# Pseudomonas putida OmpA domain protein (PP_3090)

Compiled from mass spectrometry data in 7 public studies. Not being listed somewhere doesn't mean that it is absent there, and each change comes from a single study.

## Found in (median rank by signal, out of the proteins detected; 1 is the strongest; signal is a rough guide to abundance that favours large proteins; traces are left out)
  cultured cells  no. 700 of 1800 (7 studies, 350 to 2200)

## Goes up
  fleQ deletion vs parent strain, in engineered Pseudomonas putida KT2440 strain 2162 cells: 6.3-fold (n=4)
  p-coumarate added to D-alanine and L-malate vs D-alanine and L-malate alone, in engineered Pseudomonas putida KT2440 strain grown in M9 minimal medium: 2.3-fold (n=3)
  evolved strain LSM1 vs parental strain JE3692, both in glucose minimal medium, in cells of engineered Pseudomonas putida KT2440 strains: 2.4-fold (n=4)
  evolved strain LSM1 vs parental strain JE3692, both in high sugar mixture medium, in cells of engineered Pseudomonas putida KT2440 strains: 7.2-fold (n=4)
  48 h vs 8 h in deepwell plates, in Pseudomonas putida KT2440 engineered strain 2595: 1.8-fold (n=3)

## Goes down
  gacA deletion vs parent strain, in engineered Pseudomonas putida KT2440 strain 2162 cells: quantified only in parent 2162 (n=4)
  L-malate added to D-alanine vs D-alanine alone, in engineered Pseudomonas putida KT2440 strain grown in M9 minimal medium: 1.9-fold (n=3)
  acetate-evolved clone vs parental strain, both grown in 100 mM acetate, in genome-reduced Pseudomonas putida KT2440 SEM1.4 cells grown on acetate minimal medium: quantified only in Parental (n=4)
  gacA E197K and fabB L77P double mutant vs parental strain, both grown in 100 mM acetate, in genome-reduced Pseudomonas putida KT2440 SEM1.4 cells grown on acetate minimal medium: 110-fold (n=4)